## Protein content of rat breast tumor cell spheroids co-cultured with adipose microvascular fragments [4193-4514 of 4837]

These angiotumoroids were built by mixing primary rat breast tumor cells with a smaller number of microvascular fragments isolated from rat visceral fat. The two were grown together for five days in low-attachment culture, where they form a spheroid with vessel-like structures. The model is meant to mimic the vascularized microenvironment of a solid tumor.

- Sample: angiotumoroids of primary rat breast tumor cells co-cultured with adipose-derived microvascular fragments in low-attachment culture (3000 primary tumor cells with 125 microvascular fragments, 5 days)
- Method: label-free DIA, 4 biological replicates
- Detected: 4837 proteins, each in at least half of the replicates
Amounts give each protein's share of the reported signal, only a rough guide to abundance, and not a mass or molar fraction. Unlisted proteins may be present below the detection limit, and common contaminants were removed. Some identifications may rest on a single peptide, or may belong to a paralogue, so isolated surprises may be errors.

| Gene name | Description | Share (ppm) | Seen in |
| --- | --- | --- | --- |
| Gnpat | Dihydroxyacetone phosphate acyltransferase | 3.9 | 4/4 |
| Ifi47 | Interferon gamma inducible protein 47 | 3.9 | 4/4 |
| Slc26a11 | Solute carrier family 26 member 11 | 3.9 | 4/4 |
| Phyhd1 | Phytanoyl-CoA dioxygenase domain-containing protein 1 | 3.9 | 2/4 |
| Stambpl1 | STAM binding protein-like 1 | 3.9 | 3/4 |
| Ndufa9 | NADH dehydrogenase [ubiquinone] 1 alpha subcomplex subunit 9, mitochondrial | 3.9 | 4/4 |
| Rft1 | Protein RFT1 homolog | 3.8 | 3/4 |
| Cd86 | CD86 molecule | 3.8 | 2/4 |
| Scaf8 | SR-related and CTD-associated factor 8 | 3.8 | 4/4 |
| Cic | Capicua transcriptional repressor | 3.8 | 4/4 |
| Adgre5 | Adhesion G protein-coupled receptor E5 | 3.8 | 4/4 |
| Ranbp9 | RAN binding protein 9 | 3.8 | 4/4 |
| Specc1 | Sperm antigen with calponin homology and coiled-coil domains 1 | 3.8 | 4/4 |
| Cdr2l | Cerebellar degeneration-related protein 2-like | 3.8 | 2/4 |
| Smg9 | Nonsense-mediated mRNA decay factor SMG9 | 3.8 | 4/4 |
| Mknk1 | MAP kinase-interacting serine/threonine-protein kinase 1 | 3.8 | 4/4 |
| Dnaja4 | DnaJ (Hsp40) homolog, subfamily A, member 4 | 3.8 | 4/4 |
| Rufy3 | Protein RUFY3 | 3.8 | 2/4 |
| Fundc1 | FUN14 domain-containing protein 1 | 3.8 | 4/4 |
| Palm | Paralemmin-1 | 3.8 | 4/4 |
| Nmd3 | 60S ribosomal export protein NMD3 | 3.8 | 4/4 |
| Stat2 | Signal transducer and activator of transcription | 3.8 | 4/4 |
| Eps8 | Epidermal growth factor receptor kinase substrate 8 | 3.8 | 3/4 |
| Foxk1 | Forkhead box K1 | 3.8 | 2/4 |
| Smg1 | non-specific serine/threonine protein kinase | 3.7 | 3/4 |
| Saal1 | Bq135360 | 3.7 | 4/4 |
| Aar2 | Protein AAR2 homolog | 3.7 | 3/4 |
| Dus3l | tRNA-dihydrouridine(47) synthase [NAD(P)(+)]-like | 3.7 | 4/4 |
| Anks1a | Ankyrin repeat and sterile alpha motif domain containing 1A | 3.7 | 3/4 |
| Taco1 | Translational activator of cytochrome c oxidase 1 | 3.7 | 4/4 |
| Q5M951 | UPF0688 protein C1orf174 homolog | 3.7 | 4/4 |
| Aldh1a2 | Retinal dehydrogenase 2 | 3.7 | 2/4 |
| Tmem147 | BOS complex subunit TMEM147 | 3.7 | 4/4 |
| Dhx16 | RNA helicase | 3.7 | 4/4 |
| Pxdn | Peroxidasin | 3.7 | 4/4 |
| Hspa12a | Heat shock protein family A (Hsp70) member 12A | 3.7 | 3/4 |
| Elp2 | Elongator complex protein 2 | 3.7 | 4/4 |
| Anapc5 | Anaphase-promoting complex subunit 5 | 3.7 | 3/4 |
| Mea1 | Male-enhanced antigen 1 | 3.7 | 4/4 |
| Tigar | TP53 induced glycolysis regulatory phosphatase | 3.7 | 4/4 |
| Pkn1 | Serine/threonine-protein kinase N1 | 3.7 | 2/4 |
| Alg13 | UDP-N-acetylglucosamine transferase subunit ALG13 | 3.7 | 4/4 |
| Mtm1 | Myotubularin | 3.7 | 4/4 |
| Eif4e3 | Eukaryotic translation initiation factor 4E family member 3 | 3.7 | 2/4 |
| Tspan7 | Tetraspanin | 3.6 | 2/4 |
| Hopx | Homeodomain-only protein | 3.6 | 4/4 |
| Arl2bp | ADP-ribosylation factor-like protein 2-binding protein | 3.6 | 4/4 |
| C5h1orf50 | Similar to chromosome 1 open reading frame 50 | 3.6 | 4/4 |
| Trim32 | RING-type E3 ubiquitin transferase | 3.6 | 2/4 |
| Dgat1 | Diacylglycerol O-acyltransferase 1 | 3.6 | 4/4 |
| Dock5 | Dedicator of cytokinesis 5 | 3.6 | 2/4 |
| Pcif1 | Phosphorylated CTD interacting factor 1 | 3.6 | 4/4 |
| Slc26a2 | Sulfate transporter | 3.6 | 3/4 |
| Shc1 | SHC-transforming protein 1 | 3.6 | 4/4 |
| Fam8a1 | Family with sequence similarity 8, member A1 | 3.6 | 4/4 |
| Anapc1 | Anaphase promoting complex subunit 1 | 3.6 | 4/4 |
| Mapkap1 | Target of rapamycin complex 2 subunit MAPKAP1 | 3.6 | 4/4 |
| Plek | Pleckstrin | 3.6 | 4/4 |
| Arhgap35 | Rho GTPase-activating protein 35 | 3.6 | 3/4 |
| Hip1 | Huntingtin interacting protein 1 | 3.6 | 2/4 |
| Kif3a | Kinesin-like protein | 3.6 | 3/4 |
| Trim5 | Tripartite motif-containing 5 | 3.6 | 4/4 |
| Ccm2 | CCM2 scaffold protein | 3.6 | 3/4 |
| Pdpk1 | 3-phosphoinositide-dependent protein kinase 1 | 3.6 | 4/4 |
| Qrich1 | Glutamine-rich 1 | 3.6 | 4/4 |
| Abcb4 | Phosphatidylcholine translocator ABCB4 | 3.5 | 4/4 |
| Hdhd3 | Haloacid dehalogenase-like hydrolase domain-containing protein 3 | 3.5 | 4/4 |
| Csf2 | Granulocyte-macrophage colony-stimulating factor | 3.5 | 4/4 |
| LOC120100586 | Late cornified envelope protein 1C-like | 3.5 | 4/4 |
| Cdc73 | Parafibromin | 3.5 | 4/4 |
| Abcb8 | Mitochondrial potassium channel ATP-binding subunit | 3.5 | 4/4 |
| Bmp2 | Bone morphogenetic protein 2 | 3.5 | 4/4 |
| Dcaf1 | DDB1 and CUL4 associated factor 1 | 3.5 | 3/4 |
| ENSRNOG00000069813 | Guanine nucleotide-binding protein G(I)/G(S)/G(T) subunit beta-1 | 3.5 | 2/4 |
| Arfgef1 | Brefeldin A-inhibited guanine nucleotide-exchange protein 1 | 3.5 | 4/4 |
| Prpf31 | U4/U6 small nuclear ribonucleoprotein Prp31 | 3.5 | 4/4 |
| Ppp1r9b | Neurabin-2 | 3.5 | 4/4 |
| Leprotl1 | Leptin receptor overlapping transcript-like 1 | 3.5 | 4/4 |
| Tie1 | receptor protein-tyrosine kinase | 3.5 | 3/4 |
| Ift27 | Intraflagellar transport 27 | 3.5 | 3/4 |
| Slc67a1 | Solute carrier family 22 member 18 | 3.5 | 3/4 |
| Ercc1 | ERCC excision repair 1, endonuclease non-catalytic subunit | 3.4 | 3/4 |
| Dnajb2 | DnaJ heat shock protein family (Hsp40) member B2 | 3.4 | 4/4 |
| Rps6kb1 | Ribosomal protein S6 kinase beta-1 | 3.4 | 2/4 |
| Cyp4f6 | Cytochrome P450 4F6 | 3.4 | 4/4 |
| Tmem50a | Transmembrane protein 50A | 3.4 | 3/4 |
| Mff | Mitochondrial fission factor | 3.4 | 4/4 |
| Ubr5 | E3 ubiquitin-protein ligase UBR5 | 3.4 | 3/4 |
| Ext2 | Exostosin glycosyltransferase 2 | 3.4 | 3/4 |
| Akap13 | A-kinase anchor protein 13 | 3.4 | 4/4 |
| Nup98 | Nuclear pore complex protein Nup98-Nup96 | 3.4 | 4/4 |
| Fam76b | Family with sequence similarity 76, member B | 3.4 | 2/4 |
| Fam118b | Protein FAM118B | 3.4 | 3/4 |
| Fam172a | Family with sequence similarity 172, member A | 3.4 | 4/4 |
| Mospd1 | Motile sperm domain-containing protein 1 | 3.4 | 4/4 |
| Chpf2 | Hexosyltransferase | 3.4 | 2/4 |
| Ndufs5 | NADH dehydrogenase [ubiquinone] iron-sulfur protein 5 | 3.4 | 4/4 |
| Rgs3 | Regulator of G-protein signaling 3 | 3.4 | 4/4 |
| Epx | Eosinophil peroxidase | 3.4 | 2/4 |
| Kif21a | Kinesin family member 21A | 3.3 | 4/4 |
| Jun | Transcription factor Jun | 3.3 | 2/4 |
| Ankle2 | Ankyrin repeat and LEM domain-containing protein 2 | 3.3 | 4/4 |
| Chpf | Hexosyltransferase | 3.3 | 4/4 |
| Dtnbp1 | Dysbindin | 3.3 | 3/4 |
| Ppm1h | Protein phosphatase 1H | 3.3 | 3/4 |
| Usp39 | Ubiquitin specific peptidase 39 | 3.3 | 4/4 |
| Gchfr | GTP cyclohydrolase 1 feedback regulatory protein | 3.3 | 3/4 |
| Hat1 | Histone acetyltransferase type B catalytic subunit | 3.3 | 4/4 |
| Endod1 | Endonuclease domain containing 1 | 3.3 | 4/4 |
| Clip1 | CAP-Gly domain-containing linker protein 1 | 3.3 | 4/4 |
| Cplx2 | Complexin-2 | 3.3 | 3/4 |
| Bri3bp | Bri3 binding protein | 3.3 | 3/4 |
| Tacc1 | Transforming, acidic coiled-coil containing protein 1 | 3.2 | 3/4 |
| Fhl1 | Four and a half LIM domains protein 1 | 3.2 | 3/4 |
| Zfp598 | RING-type E3 ubiquitin transferase | 3.2 | 4/4 |
| Tmem168 | Transmembrane protein 168 | 3.2 | 4/4 |
| Mrps18a | Mitochondrial ribosomal protein S18A | 3.2 | 4/4 |
| Sdf4 | 45 kDa calcium-binding protein | 3.2 | 2/4 |
| Naa11 | N-alpha-acetyltransferase 11 | 3.2 | 3/4 |
| Q505I4 | UPF0235 protein C15orf40 homolog | 3.2 | 4/4 |
| Timmdc1 | Complex I assembly factor TIMMDC1, mitochondrial | 3.2 | 4/4 |
| Gxylt1 | Glucoside xylosyltransferase 1 | 3.2 | 4/4 |
| Fchsd1 | FCH and double SH3 domains 1 | 3.2 | 4/4 |
| Ptpre | Receptor-type tyrosine-protein phosphatase epsilon | 3.2 | 3/4 |
| Trim59 | Tripartite motif-containing 59 | 3.2 | 4/4 |
| Sfxn2 | Sidoreflexin | 3.2 | 3/4 |
| Akap8 | A-kinase anchor protein 8 | 3.2 | 4/4 |
| Tusc3 | Tumor suppressor candidate 3 | 3.2 | 4/4 |
| B3galt6 | Hexosyltransferase | 3.2 | 2/4 |
| Nipa1 | NIPA magnesium transporter 1 | 3.2 | 2/4 |
| Wdr81 | WD repeat-containing protein 81 | 3.2 | 4/4 |
| Nbn | Nibrin | 3.1 | 2/4 |
| Ep300 | histone acetyltransferase | 3.1 | 2/4 |
| Psenen | Gamma-secretase subunit PEN-2 | 3.1 | 4/4 |
| Tab1 | TGF-beta activated kinase 1/MAP3K7 binding protein 1 | 3.1 | 3/4 |
| Mcm6 | DNA replication licensing factor MCM6 | 3.1 | 2/4 |
| Tax1bp1 | Tax1-binding protein 1 homolog | 3.1 | 4/4 |
| Rmnd5a | RING-type E3 ubiquitin transferase | 3.1 | 4/4 |
| Snx17 | Sorting nexin-17 | 3.1 | 4/4 |
| Rpa3 | Replication protein A3 | 3.1 | 3/4 |
| Erbin | Erbb2 interacting protein | 3.1 | 4/4 |
| Exoc3 | Exocyst complex component 3 | 3 | 3/4 |
| Rnf20 | E3 ubiquitin protein ligase | 3 | 3/4 |
| Ash2l | ASH2 like histone lysine methyltransferase complex subunit | 3 | 3/4 |
| Thap1 | THAP domain-containing protein 1 | 3 | 3/4 |
| Sardh | Sarcosine dehydrogenase, mitochondrial | 3 | 4/4 |
| Mtres1 | Mitochondrial transcription rescue factor 1 | 3 | 4/4 |
| Ap4s1 | AP complex subunit sigma | 3 | 4/4 |
| Plat | Tissue-type plasminogen activator | 3 | 4/4 |
| Mecr | Enoyl-[acyl-carrier-protein] reductase, mitochondrial | 3 | 4/4 |
| Hkdc1 | hexokinase | 3 | 2/4 |
| Slc38a10 | Solute carrier family 38 member 10 | 3 | 4/4 |
| Crmp1 | Dihydropyrimidinase-related protein 1 | 3 | 4/4 |
| Palld | Palladin | 3 | 3/4 |
| Pm20d1 | Peptidase M20 domain containing 1 | 3 | 2/4 |
| Exosc5 | Exosome component 5 | 3 | 4/4 |
| Mtmr12 | Myotubularin-related protein 12 | 3 | 3/4 |
| Atxn7l3b | Ataxin 7-like 3B | 3 | 4/4 |
| Efemp2 | EGF containing fibulin extracellular matrix protein 2 | 3 | 3/4 |
| Epn1 | Epsin-1 | 3 | 2/4 |
| Mbd2 | Methyl-CpG binding domain protein 2 | 3 | 4/4 |
| Trim26 | Tripartite motif-containing protein 26 | 3 | 2/4 |
| Tlr3 | Toll-like receptor 3 | 3 | 3/4 |
| Slc41a3 | Solute carrier family 41 member 3 | 2.9 | 4/4 |
| Scarf2 | Scavenger receptor class F, member 2 | 2.9 | 3/4 |
| Ypel5 | Protein yippee-like | 2.9 | 4/4 |
| Ldah | Lipid droplet-associated hydrolase | 2.9 | 3/4 |
| Slc27a3 | Solute carrier family 27 member 3 | 2.9 | 2/4 |
| Mepce | RNA methyltransferase | 2.9 | 4/4 |
| Fads3 | Fatty acid desaturase 3 | 2.9 | 4/4 |
| Exd2 | Exonuclease 3'-5' domain containing 2 | 2.9 | 4/4 |
| Rdh13 | Retinol dehydrogenase 13 | 2.9 | 4/4 |
| Tmem259 | Transmembrane protein 259 | 2.9 | 4/4 |
| Tnip1 | TNFAIP3 interacting protein 1 | 2.9 | 4/4 |
| Cryl1 | Lambda-crystallin homolog | 2.9 | 2/4 |
| Irf2bp1 | Interferon regulatory factor 2 binding protein 1 | 2.8 | 3/4 |
| Fpgt | Fucose-1-phosphate guanylyltransferase | 2.8 | 2/4 |
| Armc6 | Armadillo repeat containing 6 | 2.8 | 3/4 |
| Gna14 | G protein subunit alpha 14 | 2.8 | 4/4 |
| Sestd1 | SEC14 and spectrin domain containing 1 | 2.8 | 4/4 |
| Rabgap1l | RAB GTPase activating protein 1-like | 2.8 | 4/4 |
| Paox | Polyamine oxidase | 2.8 | 4/4 |
| Aebp1 | Adipocyte enhancer-binding protein 1 | 2.8 | 2/4 |
| Lemd3 | LEM domain containing 3 | 2.8 | 4/4 |
| Abcd1 | ATP-binding cassette sub-family D member 1 | 2.8 | 4/4 |
| Tjp2 | Tight junction protein 2 | 2.8 | 4/4 |
| Tagln3 | Transgelin-3 | 2.7 | 3/4 |
| Chmp7 | Charged multivesicular body protein 7 | 2.7 | 4/4 |
| Zc3h7b | Zinc finger CCCH-type containing 7B | 2.7 | 2/4 |
| Ids | Iduronate 2-sulfatase | 2.7 | 2/4 |
| Kyat1 | Kynurenine--oxoglutarate transaminase 1 | 2.7 | 4/4 |
| Fars2 | Phenylalanine--tRNA ligase, mitochondrial | 2.7 | 2/4 |
| Nemp1 | Nuclear envelope integral membrane protein 1 | 2.7 | 3/4 |
| Fam3a | FAM3 metabolism regulating signaling molecule A | 2.7 | 3/4 |
| Fst | Follistatin | 2.7 | 2/4 |
| Atrn | Attractin | 2.7 | 4/4 |
| Ten1 | TEN1 subunit of CST complex | 2.7 | 3/4 |
| Chchd7 | Coiled-coil-helix-coiled-coil-helix domain containing 7 | 2.6 | 4/4 |
| Rab4a | Ras-related protein Rab-4A | 2.6 | 4/4 |
| Nolc1 | Nucleolar and coiled-body phosphoprotein 1 | 2.6 | 3/4 |
| Slc7a6os | Probable RNA polymerase II nuclear localization protein SLC7A6OS | 2.6 | 4/4 |
| Paf1 | RNA polymerase II-associated factor 1 homolog | 2.6 | 4/4 |
| Tsc2 | Tuberin | 2.6 | 4/4 |
| Hectd3 | HECT domain E3 ubiquitin protein ligase 3 | 2.6 | 3/4 |
| Dock4 | Dedicator of cytokinesis 4 | 2.6 | 3/4 |
| Il23a | Interleukin-23 subunit alpha | 2.6 | 4/4 |
| Sugp1 | SURP and G-patch domain-containing protein 1 | 2.6 | 4/4 |
| Sdhaf2 | Succinate dehydrogenase assembly factor 2, mitochondrial | 2.6 | 4/4 |
| Sat2 | Spermidine/spermine N1-acetyltransferase family member 2 | 2.6 | 3/4 |
| Crls1 | Cardiolipin synthase (CMP-forming) | 2.6 | 4/4 |
| Mettl2 | tRNA N(3)-methylcytidine methyltransferase | 2.5 | 4/4 |
| Zftraf1 | Zinc finger TRAF-type-containing protein 1 | 2.5 | 4/4 |
| Dhx32 | DEAH-box helicase 32 (putative) | 2.5 | 4/4 |
| Dglucy | D-glutamate cyclase | 2.5 | 3/4 |
| Acin1 | Apoptotic chromatin condensation inducer 1 | 2.5 | 4/4 |
| Tsen15 | tRNA splicing endonuclease subunit 15 | 2.5 | 4/4 |
| Nat9 | N-acetyltransferase 9 | 2.5 | 4/4 |
| Usp3 | Ubiquitin carboxyl-terminal hydrolase | 2.5 | 3/4 |
| Ctc1 | CST complex subunit CTC1 | 2.5 | 2/4 |
| Snx30 | Sorting nexin family member 30 | 2.5 | 3/4 |
| Luc7l3 | LUC7-like 3 pre-mRNA splicing factor | 2.5 | 4/4 |
| Pcdhga5 | Protocadherin gamma subfamily A, 1 | 2.5 | 4/4 |
| Myo18a | Unconventional myosin-XVIIIa | 2.5 | 2/4 |
| Pik3cb | Phosphatidylinositol 4,5-bisphosphate 3-kinase catalytic subunit beta isoform | 2.5 | 4/4 |
| Ripk1 | Receptor interacting serine/threonine kinase 1 | 2.5 | 3/4 |
| Slc20a1 | Sodium-dependent phosphate transporter 1 | 2.4 | 4/4 |
| Trappc9 | Trafficking protein particle complex subunit 9 | 2.4 | 2/4 |
| Pptc7 | Protein phosphatase | 2.4 | 4/4 |
| Ppp2r5b | Serine/threonine-protein phosphatase 2A 56 kDa regulatory subunit beta isoform | 2.4 | 3/4 |
| Helz2 | Helicase with zinc finger 2 | 2.4 | 3/4 |
| Aarsd1 | Alanyl-tRNA editing protein Aarsd1 | 2.4 | 2/4 |
| Smarce1 | SWI/SNF-related matrix-associated actin-dependent regulator of chromatin subfamily E member 1 | 2.4 | 4/4 |
| Sdhd | Succinate dehydrogenase [ubiquinone] cytochrome b small subunit, mitochondrial | 2.4 | 2/4 |
| Gmpr2 | GMP reductase | 2.4 | 4/4 |
| Phactr4 | Phosphatase and actin regulator 4 | 2.4 | 4/4 |
| Lrrc41 | Leucine-rich repeat-containing protein 41 | 2.4 | 2/4 |
| Rnf31 | RBR-type E3 ubiquitin transferase | 2.4 | 2/4 |
| RT1-Aw2 | Class I histocompatibility antigen, Non-RT1.A alpha-1 chain | 2.4 | 4/4 |
| Endog | Endonuclease | 2.4 | 4/4 |
| Ripk2 | Receptor-interacting serine/threonine-protein kinase 2 | 2.4 | 3/4 |
| Herc1 | HECT and RLD domain containing E3 ubiquitin protein ligase family member 1 | 2.4 | 4/4 |
| Rnf170 | E3 ubiquitin-protein ligase RNF170 | 2.3 | 4/4 |
| Ephx2 | Bifunctional epoxide hydrolase 2 | 2.3 | 2/4 |
| Znf830 | Zinc finger protein 830 | 2.3 | 4/4 |
| Tox4 | TOX high mobility group box family member 4 | 2.3 | 4/4 |
| Rtf1 | Rtf1, Paf1/RNA polymerase II complex component, homolog (S. cerevisiae) | 2.3 | 2/4 |
| Raf1 | RAF proto-oncogene serine/threonine-protein kinase | 2.3 | 2/4 |
| Adh7 | All-trans-retinol dehydrogenase [NAD(+)] ADH7 | 2.3 | 3/4 |
| Naa38 | N(alpha)-acetyltransferase 38, NatC auxiliary subunit | 2.3 | 4/4 |
| Tjap1 | Tight junction associated protein 1 | 2.3 | 3/4 |
| Taok1 | Serine/threonine-protein kinase TAO1 | 2.3 | 2/4 |
| Dusp23 | Dual specificity phosphatase 23 | 2.3 | 2/4 |
| Trappc10 | Trafficking protein particle complex subunit 10 | 2.3 | 4/4 |
| Arfip2 | Arfaptin-2 | 2.3 | 4/4 |
| Polr2g | DNA-directed RNA polymerase II subunit RPB7 | 2.3 | 3/4 |
| Exosc1 | Exosome component 1 | 2.3 | 4/4 |
| Trarg1 | Trafficking regulator of GLUT4 1 | 2.3 | 2/4 |
| Nup35 | Nucleoporin NUP35 | 2.3 | 3/4 |
| Acbd6 | Acyl-CoA-binding domain-containing protein 6 | 2.2 | 2/4 |
| Parp10 | Poly [ADP-ribose] polymerase | 2.2 | 3/4 |
| Cdc42se2 | CDC42 small effector protein 2 | 2.2 | 3/4 |
| Rgl2 | Ral guanine nucleotide dissociation stimulator-like 2 | 2.2 | 4/4 |
| Vamp4 | Vesicle-associated membrane protein 4 | 2.2 | 4/4 |
| Ggta1 | N-acetyllactosaminide alpha-1,3-galactosyltransferase | 2.2 | 4/4 |
| Abhd1 | Protein ABHD1 | 2.2 | 4/4 |
| Tubgcp3 | Gamma-tubulin complex component | 2.2 | 2/4 |
| Camlg | Guided entry of tail-anchored proteins factor CAMLG | 2.2 | 3/4 |
| Lysmd1 | LysM and putative peptidoglycan-binding domain-containing protein 1 | 2.2 | 4/4 |
| Prorsd1 | PrdX deacylase domain-containing protein 1 | 2.2 | 2/4 |
| Rabl3 | RAB, member of RAS oncogene family-like 3 | 2.2 | 2/4 |
| Ctu2 | Cytoplasmic tRNA 2-thiolation protein 2 | 2.2 | 2/4 |
| Kifap3 | Kinesin-associated protein 3 | 2.2 | 3/4 |
| Cdk7 | Cyclin-dependent kinase 7 | 2.2 | 3/4 |
| Angptl2 | Angiopoietin-like 2 | 2.2 | 2/4 |
| Keap1 | Kelch-like ECH-associated protein 1 | 2.2 | 3/4 |
| Miga2 | Mitoguardin 2 | 2.2 | 3/4 |
| Selenom | Selenoprotein M | 2.2 | 2/4 |
| Mtmr2 | Phosphatidylinositol-3,5-bisphosphate 3-phosphatase | 2.1 | 4/4 |
| Pml | PML nuclear body scaffold | 2.1 | 2/4 |
| Qtrt1 | Queuine tRNA-ribosyltransferase catalytic subunit 1 | 2.1 | 2/4 |
| Gemin5 | Gem (nuclear organelle) associated protein 5 | 2.1 | 4/4 |
| Pelp1 | Proline-, glutamic acid- and leucine-rich protein 1 | 2.1 | 2/4 |
| Rbm4b | RNA-binding protein 4B | 2.1 | 3/4 |
| LOC680385 | Similar to Sjogren syndrome antigen B | 2.1 | 2/4 |
| Zc2hc1a | Zinc finger, C2HC-type containing 1A | 2.1 | 2/4 |
| Abhd17c | Alpha/beta hydrolase domain-containing protein 17C | 2.1 | 3/4 |
| Fbxw17 | F-box and WD-40 domain protein 17 | 2.1 | 3/4 |
| Plxna1 | Plexin A1 | 2.1 | 4/4 |
| Tbc1d22a | TBC1 domain family, member 22a | 2.1 | 4/4 |
| Recql | ATP-dependent DNA helicase Q1 | 2.1 | 2/4 |
| Optn | Optineurin | 2.1 | 4/4 |
| Cwc27 | Spliceosome-associated protein CWC27 homolog | 2.1 | 4/4 |
| Zfand5 | AN1-type zinc finger protein 5 | 2.1 | 4/4 |
| Scoc | Short coiled-coil protein | 2.1 | 4/4 |
| Dyrk1a | Dual specificity tyrosine-phosphorylation-regulated kinase 1A | 2.1 | 3/4 |
| Bop1 | Ribosome biogenesis protein BOP1 | 2.1 | 3/4 |
| Wdr37 | WD repeat domain 37 | 2.1 | 4/4 |
| Zbtb7a | Zinc finger and BTB domain-containing protein 7A | 2.1 | 4/4 |
| Septin6 | Septin | 2.1 | 4/4 |
| Triap1 | TP53 regulated inhibitor of apoptosis 1 | 2.1 | 2/4 |
| ENSRNOG00000062438 | Importin 11 | 2 | 2/4 |
| Usp8 | ubiquitinyl hydrolase 1 | 2 | 2/4 |
| Cdkn1b | Cyclin dependent kinase inhibitor | 2 | 4/4 |
| Trmt5 | tRNA (guanine(37)-N1)-methyltransferase | 2 | 4/4 |
| Numa1 | Nuclear mitotic apparatus protein 1 | 2 | 4/4 |
| B3glct | Beta 3-glucosyltransferase | 2 | 2/4 |
| Sp3 | Sp3 transcription factor | 2 | 4/4 |
| Tmed8 | Transmembrane p24 trafficking protein family member 8 | 2 | 4/4 |
| Slc30a6 | Solute carrier family 30 member 6 | 2 | 4/4 |
| Rbks | Ribokinase | 2 | 2/4 |
| Rabepk | Rab9 effector protein with kelch motifs | 2 | 3/4 |
| Telo2 | Telomere length regulation protein TEL2 homolog | 2 | 3/4 |
| ago-01 | Argonaute RISC component 1 | 2 | 2/4 |
| Exoc6b | Exocyst complex component | 2 | 2/4 |
| Ift20 | Intraflagellar transport 20 | 2 | 2/4 |
| Kidins220 | Kinase D-interacting substrate of 220 kDa | 1.9 | 4/4 |
| Trim21 | RING-type E3 ubiquitin transferase | 1.9 | 3/4 |
| Mrpl32 | Mitochondrial ribosomal protein L32 | 1.9 | 2/4 |
| Cand2 | Cullin-associated NEDD8-dissociated protein 2 | 1.9 | 4/4 |
| Mapk8 | Mitogen-activated protein kinase 8 | 1.9 | 3/4 |
| Ctr9 | CTR9 homolog, Paf1/RNA polymerase II complex component | 1.9 | 4/4 |
| Nup153 | Nuclear pore complex protein Nup153 | 1.9 | 4/4 |